Title: Itih4 – Inter alpha-trypsin inhibitor, heavy chain 4, Mus musculus

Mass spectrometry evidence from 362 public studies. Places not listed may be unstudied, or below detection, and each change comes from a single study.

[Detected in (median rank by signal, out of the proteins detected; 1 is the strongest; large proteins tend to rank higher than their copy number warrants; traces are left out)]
* calvaria [rank 26 of 4600 (1 study)]
* synovial fluid [rank 19 of 2000 (1 study)]
* blood plasma (Mus musculus with Candida albicans) [rank 15 of 450 (1 study)]
* ascites [rank 46 of 1500 (2 studies, 44 to 48)]
* urinary catheter (Mus musculus with Enterococcus faecalis) [rank 15 of 140 (1 study)]
* cecal submucosal edema [rank 61 of 2100 (1 study)]
* blood serum [rank 27 of 350 (7 studies, 20 to 49)]
* blood plasma [rank 42 of 450 (20 studies, middle half 31 to 45)]
* feces (microbial community with Mus musculus) [rank 72 of 750 (1 study)]
* peritoneal fluid [rank 34 of 160 (1 study)]
* abscess interface (Mus musculus with Staphylococcus aureus) [rank 130 of 2200 (1 study)]
* bronchoalveolar lavage fluid [rank 100 of 1100 (3 studies, 58 to 180)]
* bloodstream-form parasites (Trypanosoma brucei brucei with Mus musculus) [rank 240 of 5300 (1 study)]
* pelvis [rank 290 of 6100 (1 study)]
* heart infarct border zone [rank 210 of 2900 (1 study)]
* kidney abscess (Mus musculus with Staphylococcus aureus) [rank 190 of 2100 (1 study)]
* femur [rank 280 of 3700 (2 studies, 250 to 310)]
* mammary xenograft tumor (Homo sapiens with Mus musculus) [rank 470 of 8100 (1 study)]
* forearm bone [rank 420 of 6400 (1 study)]
* kidney cortex [rank 220 of 1800 (1 study)]
* amniotic fluid [rank 160 of 530 (1 study)]
* gonadal adipose tissue [rank 610 of 6400 (1 study)]
* afferent mesenteric lymph [rank 140 of 330 (1 study)]
* kidney (Mus musculus with Mouse kidney parvovirus) [rank 370 of 2100 (1 study)]
* subcutaneous white adipose tissue [rank 640 of 6100 (3 studies, 430 to 880)]
* neuroblastoma tumor [rank 780 of 8200 (2 studies, 660 to 910)]
* diaphragm [rank 760 of 6100 (1 study)]
* visceral adipose tissue [rank 790 of 6300 (2 studies, 600 to 970)]
* cerebrospinal fluid [rank 340 of 1100 (7 studies, 160 to 460)]
* urine [rank 260 of 610 (3 studies, 71 to 300)]
* subcutaneous adipose tissue [rank 820 of 6200 (2 studies, 630 to 1000)]
* efferent mesenteric lymph [rank 200 of 350 (1 study)]
* aorta [rank 660 of 3600 (5 studies, 420 to 1600)]
* saliva [rank 590 of 2700 (1 study)]
* adipose tissue [rank 1100 of 6500 (1 study)]
* pancreatic islets [rank 1000 of 5900 (3 studies, 590 to 1600)]
* epididymal white adipose tissue [rank 920 of 4800 (5 studies, 500 to 1600)]
* left atrium [rank 1000 of 5300 (2 studies, 670 to 1300)]
* ovary [rank 1100 of 6900 (2 studies, 700 to 1600)]
* cecal contents (microbial community with Mus musculus) [rank 590 of 1800 (1 study)]
* heart left ventricle [rank 800 of 3200 (4 studies, 610 to 1400)]
* lung [rank 1100 of 5700 (18 studies, middle half 520 to 1900)]
* right atrium [rank 1100 of 5500 (2 studies, 670 to 1400)]
* skin [rank 760 of 2700 (3 studies, 640 to 4000)]
* spleen [rank 1300 of 6600 (9 studies, middle half 1100 to 1800)]
* heart [rank 940 of 3400 (35 studies, middle half 650 to 1300)]
* thoracic aorta [rank 1400 of 7900 (1 study)]
* middle cerebral artery [rank 530 of 1100 (1 study)]
* brown adipose tissue [rank 1000 of 3800 (12 studies, middle half 810 to 2000)]
* aortic arch [rank 760 of 1900 (2 studies, 380 to 1100)]
* cortical thymic epithelial cells [rank 950 of 2900 (1 study)]
* lung tumor [rank 1200 of 5000 (2 studies, 430 to 2000)]
* tendon [rank 990 of 3000 (2 studies, 920 to 1100)]
* liver [rank 1300 of 4800 (88 studies, middle half 920 to 1700)]
* colon [rank 1400 of 5500 (6 studies, 350 to 2700)]
* left ventricle [rank 1300 of 4700 (6 studies, 810 to 1700)]
* bone marrow [rank 1700 of 7600 (2 studies, 770 to 2600)]
* sciatic nerve [rank 1500 of 5500 (6 studies, 520 to 1700)]
* rectus femoris muscle [rank 1000 of 2700 (1 study)]
* kidney [rank 1400 of 5100 (25 studies, middle half 810 to 2200)]
* muscle [rank 1200 of 3500 (2 studies, 500 to 1900)]
* right ventricle [rank 1500 of 4800 (4 studies, 790 to 2100)]
* pancreas [rank 1900 of 7000 (3 studies, 660 to 2000)]
* alveolar macrophages [rank 1400 of 4000 (1 study)]
* testis [rank 1700 of 5500 (8 studies, middle half 1300 to 2200)]
* glomerulus [rank 1800 of 6200 (4 studies, 1200 to 4400)]
* small intestine [rank 1900 of 6000 (2 studies, 1400 to 2300)]
* soleus muscle [rank 1700 of 4500 (6 studies, 910 to 2400)]
* skeletal muscle [rank 1500 of 3700 (11 studies, middle half 1200 to 1600)]
* muscle-tendon junction [rank 1500 of 3400 (1 study)]
* jejunum [rank 2300 of 7600 (2 studies, 1500 to 3200)]
* paw skin [rank 2300 of 6900 (2 studies, 2000 to 2500)]
* submandibular gland [rank 1700 of 3900 (1 study)]
* hepatocytes [rank 2300 of 7100 (2 studies, 2200 to 2400)]
* cardiomyocytes [rank 2100 of 5800 (2 studies, 700 to 3500)]
* sublingual gland [rank 1800 of 3900 (1 study)]
* forepaw [rank 1200 of 1800 (1 study)]
* peripheral nerve [rank 1600 of 2900 (1 study)]
* cerebellum [rank 2100 of 5100 (2 studies, 2000 to 2200)]
* large intestine [rank 2600 of 7300 (1 study)]
* dentate gyrus [rank 2200 of 4700 (1 study)]
* CD4+ T cells [rank 2800 of 7500 (2 studies, 410 to 5100)]
* back skin [rank 1900 of 3600 (1 study)]
* aortic root [rank 1600 of 2400 (1 study)]
* blood myeloid cells [rank 2600 of 6000 (1 study)]
* superior mesenteric artery [rank 1600 of 2400 (1 study)]
* tibialis anterior muscle [rank 1800 of 2800 (1 study)]
* spinal cord [rank 2000 of 3300 (3 studies, 1900 to 4300)]
* primary hepatocytes [rank 2400 of 4900 (2 studies, 1800 to 3100)]
* intestine [rank 2800 of 6000 (4 studies, 1100 to 3800)]
* colon (Mus musculus with Citrobacter rodentium) [rank 2500 of 4700 (1 study)]
* dorsal root ganglion [rank 3500 of 8800 (2 studies, 2900 to 4000)]
* gastrocnemius muscle [rank 2200 of 3400 (5 studies, 1200 to 3200)]
* quadriceps muscle [rank 2600 of 4200 (2 studies, 2000 to 3100)]
* thymus [rank 3500 of 7900 (2 studies, 2600 to 4500)]
* cecum [rank 2600 of 4200 (1 study)]
* prefrontal cortex [rank 3000 of 5500 (2 studies, 1800 to 4200)]
* proximal colon [rank 3300 of 5900 (1 study)]
* stomach [rank 3700 of 7700 (3 studies, 2000 to 4000)]
* brain [rank 3500 of 6700 (12 studies, middle half 3100 to 4300)]
* lung neutrophils [rank 2900 of 4200 (1 study)]
* ileum [rank 3600 of 6100 (1 study)]
* spinal cord macrophages [rank 4400 of 8400 (1 study)]
* small intestine epithelium [rank 3400 of 4900 (1 study)]
* embryo [rank 3800 of 5700 (1 study)]
* gonadal white adipocytes [rank 4500 of 7600 (1 study)]
* hypothalamus [rank 4000 of 6200 (2 studies, 3900 to 4100)]
* bone marrow inflammatory monocytes [rank 4300 of 6700 (1 study)]
* glomeruli [rank 5300 of 9700 (1 study)]
* hippocampus [rank 4700 of 6800 (3 studies, 2000 to 5800)]
* thalamus [rank 5600 of 8800 (1 study)]
* kidney glomerulus [rank 5900 of 8800 (1 study)]

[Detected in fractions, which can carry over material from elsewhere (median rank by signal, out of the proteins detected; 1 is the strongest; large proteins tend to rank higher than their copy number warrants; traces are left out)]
* blood serum, glycoprotein enrichment [rank 4 of 600 (1 study)]
* bone marrow neutrophils, neutrophil extracellular traps (Mus musculus with SFTS virus) [rank 46 of 4200 (1 study)]
* blood serum, VLDL [rank 26 of 960 (1 study)]
* blood plasma, extracellular vesicles [rank 37 of 1500 (3 studies, 16 to 42)]
* blood serum, HDL [rank 29 of 610 (1 study)]
* blood serum, LDL [rank 25 of 400 (1 study)]
* blood serum, depleted of abundant proteins [rank 35 of 740 (5 studies, 13 to 71)]
* cerebrospinal fluid, depleted of abundant proteins [rank 35 of 220 (1 study)]
* blood plasma, depleted of abundant proteins [rank 27 of 120 (1 study)]
* blood serum, chylomicrons [rank 45 of 320 (1 study)]
* blood plasma, VLDL [rank 33 of 170 (1 study)]
* liver, extracellular matrix [rank 160 of 2800 (1 study)]
* bronchoalveolar lavage fluid, extracellular vesicles [rank 51 of 220 (1 study)]
* Engelbreth-Holm-Swarm sarcoma, extracellular matrix [rank 240 of 1600 (1 study)]
* heart left ventricle, soluble fraction [rank 360 of 3800 (1 study)]
* placenta, extracellular vesicles [rank 210 of 1200 (1 study)]
* heart, decellularized extracellular matrix [rank 470 of 2600 (1 study)]
* lung, soluble fraction [rank 400 of 1900 (1 study)]
* liver, post-nuclear supernatant [rank 590 of 3800 (1 study)]
* lung, insoluble fraction [rank 460 of 2000 (1 study)]
* heart, membranes [rank 1100 of 4900 (1 study)]
* liver, cytoplasm [rank 1300 of 6600 (1 study)]
* gastrocnemius muscle, soluble fraction [rank 1100 of 4300 (1 study)]
* lung, nuclear extract [rank 1900 of 7400 (1 study)]
* kidney, nuclear extract [rank 2100 of 7200 (1 study)]

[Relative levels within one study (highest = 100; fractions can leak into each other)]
* left atrium 100, right atrium 90, right ventricle 42, left ventricle 41
* liver 100, kidney 85, brain 34
* tendon 100, skeletal muscle 53, muscle-tendon junction 46
* kidney 100, liver 91, brain 24
* subcutaneous white adipose tissue 100, gonadal adipose tissue 72, liver 67, heart 62, down to brain 8
* sciatic nerve 100, paw skin 49, dorsal root ganglion 43, dorsal spinal cord 7

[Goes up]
* day 15 vs day 13 — amniotic fluid of mouse fetuses — 2.9-fold (n=3)
* high-fat diet vs normal chow diet — aorta arch of adult male Ldlr-/- mice — 2.4-fold (n=5)
* high-fat diet vs regular chow diet, 3 months — aorta of Ldlr-deficient mice — 1.6-fold (n=4)
* high-fat diet vs regular chow diet, 6 months — aorta of Ldlr-deficient mice — 2.1-fold (n=4)
* MYCi361 vs untreated, both activated — primary B cells from mouse lymph nodes — 1.7-fold (n=3)
* anti-CD40 (40 h) vs naive — B cells purified from lymph nodes of adult C57BL/6 mice — 2.6-fold (n=3)
* Candida albicans infection vs naive, in wild-type mice — blood plasma of C57BL/6J wild-type mice — 11-fold (n=6)
* Candida albicans infection vs naive, in TCRα-deficient mice — blood plasma of TCRα-deficient mice — 5.6-fold (n=6)
* yeast infection (72 h) vs naive, in wild-type mice — blood plasma of 8-week-old C57BL/6J wild-type mice — 11-fold (n=6)
* yeast infection (72 h) vs naive, in TCRα-knockout mice — blood plasma of 8-week-old TCRα-knockout mice — 5.7-fold (n=6)
* 5 days after Trypanosoma brucei brucei infection vs before infection, in haptoglobin-knockout mice — blood plasma of haptoglobin-knockout mice — 1.8-fold (n=4)
* 3 Gy X-ray vs 0 Gy, 1 day after irradiation — serum of mice — 2.2-fold (n=4)
* tibia surgery (24 h) vs saline control — extracellular vesicles isolated from serum of adult male C57BL/6 mice — 1.8-fold (n=5)
* malaria-associated ARDS at 7 days post-infection vs uninfected control — serum of adult male DBA/2 mice — 1.8-fold (n=4)
* malaria-associated ARDS at 9 days post-infection vs uninfected control — serum of adult male DBA/2 mice — 1.6-fold (n=4)
* malaria-associated ARDS at 7 days post-infection vs uninfected control — TCA/acetone-precipitated serum of adult male DBA/2 mice — 1.8-fold (n=4)
* adenine-induced chronic kidney disease vs control diet, both vehicle-treated — blood serum of adult male C57BL/6JCrl mice — 2.1-fold (n=5)
* adenine-induced chronic kidney disease vs control diet, both vehicle-treated — tibial bone marrow of adult male C57BL/6JCrl mice — 4.1-fold (n=5)
* carbon black (162 µg, day 1) vs vehicle control — bronchoalveolar lavage fluid of mice after intratracheal instillation — 9.9-fold (n=3)
* carbon black (162 µg, day 3) vs vehicle control — bronchoalveolar lavage fluid of mice after intratracheal instillation — 6.7-fold (n=3)
* LPS (48 h) vs unchallenged, wild type mice — bronchoalveolar lavage fluid of mice — 3.7-fold
* LPS (48 h) vs unchallenged, mannose receptor knockout mice — bronchoalveolar lavage fluid of mice — 3.4-fold
* 18 months vs 3 months of age, A30P transgenic — cerebrospinal fluid of mice — 1.7-fold (n=6)
* DSS colitis vs untreated — FFPE colon tissue of mice — 6-fold (n=3)
* DSS colitis day 10 vs healthy — decellularized extracellular matrix of colon from mice — 9.8-fold (n=5)
* adenine-induced chronic kidney disease vs control diet, both vehicle-treated — tibial cortical bone of adult male C57BL/6JCrl mice with bone marrow removed — 2.3-fold (n=5)
* treated vs untreated — distal colon of mice — 19-fold (n=8)
* aged (24 months) vs young (2 months) — decellularized extracellular matrix of heart tissue from mice — 1.9-fold (n=3)
* pilocarpine-induced status epilepticus vs mock treatment, both 24 h after, diazepam given to both — hippocampus of adult male C57BL/6N mice — 1.6-fold (n=4)
* treated vs untreated — ileum of mice — 4.3-fold (n=8)
* wild-type Citrobacter rodentium infection vs uninfected — intestinal epithelial cells isolated from the colon of mice — 1.3-fold (n=2)
* unilateral ureteral obstruction vs sham operation — kidney of adult mice — 20-fold (n=5)
* sepsis-associated acute kidney injury vs sepsis without kidney injury, both 24 h after LPS — kidney of adult male C57BL/6 mice — 2.3-fold (n=6)
* ischemia-reperfusion injury vs sham, both on control diet — kidney of male mice — 7.5-fold (n=3)
* ischemia-reperfusion injury vs sham, both on methionine-deprived diet — kidney of male mice — 5.6-fold (n=3)
* old (20 months) vs young (3 months) — left ventricle of male C57BL/6J mice — 2.5-fold (n=5)
* high-fat diet, L-NAME and chronic hypoxia vs standard chow diet — left ventricle of adult mice — 1.9-fold (n=5)
* DEN-induced tumor vs saline-treated liver — mitochondria isolated from liver of adult C3H/HeJ mice — 2.5-fold (n=8)
* DEN-induced tumor vs nontumor tissue of DEN-treated mice — mitochondria isolated from liver of adult C3H/HeJ mice — 2.1-fold (n=9)
* Apc/Smad4 intestinal cancer cachexia vs wild-type littermates, males — liver of C57BL/6N-background mice — 1.4-fold (n=2)
* SEKI melanoma xenograft cachexia vs tumour-free controls, females — liver of BALB/c nude mice — 2-fold (n=2)
* SEKI melanoma xenograft cachexia vs tumour-free controls, males — liver of BALB/c nude mice — 2-fold (n=2)
* CCl4 vs olive oil control — liver of male C57BL/6 mice — 2-fold (n=3)
* HPRT1 DsiRNA lipid nanoparticles vs no lipid nanoparticles, wild type — liver of mice — 2.6-fold (n=3)
* HPRT1 DsiRNA lipid nanoparticles vs no lipid nanoparticles, LDLR knockout — liver of mice — 2.2-fold (n=3)
* advanced NASH (fibrotic) vs normal — liver of mice — 2.4-fold (n=8)
* C26 tumour-bearing cachexia vs PBS control, both vehicle-treated — liver of adult male CD2F1 mice — 8.6-fold (n=4)
* high-fat diet vs low-fat diet — liver of mice — 1.5-fold (n=5)
* high-fat diet vs normal chow diet — liver of mice — 1.6-fold (n=8)
* H5N1 NS1 mutant (4 d) vs mock — lungs of 22-week-old C57BL/6J mice — 6.2-fold (n=3)
* H5N1 NS1 mutant (7 d) vs mock — lungs of 22-week-old C57BL/6J mice — 5.4-fold (n=3)
* LPS vs saline control — lung of adult male C57BL/6 mice — 5.3-fold (n=3)
* LPS plus insulin vs saline control — lung of adult male C57BL/6 mice — 6.3-fold (n=3)
* bleomycin (21 days) vs PBS, in wild type — lung of adult C57BL/6J mice — 1.9-fold (n=3)
* Bothrops jararaca venom (24 h) vs saline — lung of mice — 4.6-fold (n=6)
* cerulein-induced acute pancreatitis vs sham — pancreas of mice — 3.1-fold (n=6)
* treated vs untreated — proximal colon of mice — 12-fold (n=8)
* Pkp2 conditional knockout vs control — right ventricle of mice — 1.7-fold (n=5)
* old (20 months) vs young (3 months) — right ventricle of male C57BL/6J mice — 3-fold (n=5)
* skin incision vs sham — skin of mice — 3.8-fold (n=3)
* imiquimod with vehicle gel vs vehicle gel only — back skin of adult mice — 2.6-fold (n=6)
* 4 weeks vs 1 week of age — spleen of C57BL/6J mice — 1.6-fold (n=10)
* corneal abrasion (18 h) vs basal, in Pax6+/+ mice — tears of adult female mice — quantified only in Female WT abraded (n=5)
* human aromatase overexpression (AROM+) vs wild type — testis of 11-month-old male mice — 7.4-fold (n=3)
* proximal tubule megalin deletion vs Cre-negative control, before cardiac arrest and CPR — 24 h urine collections from adult LRP2(fl/fl);apoE-Cre mice — 5.9-fold (n=2)
* old (20 months) vs young (3 months) — ventricular septum of male C57BL/6J mice — 2.6-fold (n=5)

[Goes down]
* LPS and IL-4 (24 h) vs naive — CD19+ B cells sorted from lymph nodes of adult C57BL/6 mice — 3.4-fold (n=3)
* anti-IgM + anti-CD40 + IL-4 (40 h) vs naive — B cells purified from lymph nodes of adult C57BL/6 mice — 10-fold (n=3)
* anti-IgM + IL-4 (40 h) vs naive — B cells purified from lymph nodes of adult C57BL/6 mice — 14-fold (n=3)
* Emc3 knockout vs floxed control — brown adipose tissue of mice — 3.1-fold (n=3)
* FOXK1 overexpression vs empty vector, both activated with CD3/CD28 for 24 h — primary CD4+ T cells from mice transduced with a Foxk1 vector vs primary CD4+ T cells from mice transduced with an empty vector — 1.6-fold (n=4)
* CD3/CD28 activation for 48 h vs non-stimulated, empty vector — primary CD4+ T cells from mice transduced with an empty vector — 1.6-fold (n=4)
* germ-free vs conventional microbiota — cecum of adult female C57BL/6J mice — 3.8-fold (n=7)
* 8 weeks high-fat diet vs 8 weeks regular chow — epididymal visceral white adipose tissue of mice — 2.3-fold (n=5)
* 4 weeks high-fat diet then 4 weeks chow vs 8 weeks regular chow — epididymal visceral white adipose tissue of mice — 3.3-fold (n=5)
* NPLC0393 vs no NPLC0393, both with CCl4 — liver of male C57BL/6 mice — 1.8-fold (n=3)
* liver-specific Lonp1 knockout vs wild type — liver of mice — 1.5-fold (n=3)
* partial hepatectomy vs control — liver of mice — 1.7-fold (n=7)
* Adh5 knockout vs wild type, both bleomycin-treated — lung of adult C57BL/6J mice — 1.6-fold (n=3)
* 4F mini-oocytes (day 21) vs in vivo fully grown oocytes — oocyte-like cells (mini-oocytes) induced in culture from mouse embryonic stem cells vs fully grown oocytes collected from ovaries of mice — quantified only in In vivo oocytes (n=3)
* 8F mini-oocytes (day 21) vs in vivo fully grown oocytes — oocyte-like cells (mini-oocytes) induced in culture from mouse embryonic stem cells vs fully grown oocytes collected from ovaries of mice — quantified only in In vivo oocytes (n=3)
* 24 h 2D culture of primary hepatocytes vs whole liver — primary hepatocytes isolated from liver of adult male C57BL/6NTac mice and 2D-cultured vs liver of adult male C57BL/6NTac mice — 4.1-fold (n=8)
* zileuton vs vehicle gel, both with imiquimod — back skin of adult mice — 1.8-fold (n=6)
* cligosiban vs vehicle gel, both with imiquimod — back skin of adult mice — 1.6-fold (n=6)
* anti-IL-17RA antibody vs vehicle gel, both with imiquimod — back skin of adult mice — 1.6-fold (n=6)

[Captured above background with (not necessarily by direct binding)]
* LysoTag (L+) lysosome IP vs control (L-) IP — lysosome immunoprecipitates from liver of adult mice — 56-fold (n=3)

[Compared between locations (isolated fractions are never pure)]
* cerebellum vs frontal cortex — Mus musculus — 2.1-fold higher (n=8)
* dorsal spinal cord vs dorsal root ganglia — Mus musculus — 5.8-fold lower (n=6)
* kidney vs brain — Mus musculus — 2.5-fold higher (n=2)
* kidney vs brain — Mus musculus — 4.1-fold higher (n=2)
* kidney vs liver, ZT4 — Mus musculus nuclear extract — 1.7-fold higher (n=3)
* left atrium vs left ventricle — heart tissue of mice — 2.1-fold higher (n=3)
* liver vs brain — Mus musculus — 3-fold higher (n=2)
* liver vs brain — Mus musculus — 3.8-fold higher (n=2)
* lung vs liver, ZT7 — Mus musculus nuclear extract — 2.2-fold higher (n=3)
* right atrium vs right ventricle — heart tissue of mice — 2.1-fold higher (n=3)
* tendon vs muscle-tendon junction — soleus muscle of mice, dissected into parts — 2-fold higher (n=4)

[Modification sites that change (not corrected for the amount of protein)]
* S711 O-GalNAc glycosylation (A6X935): Galnt3 knockout vs wild type — submandibular gland of six-month-old female mice — 1.4-fold higher (n=2)
* S711 O-GalNAc glycosylation (A6X935): Galnt3 knockout vs wild type — submandibular gland of six-month-old male mice — 1.9-fold lower (n=2)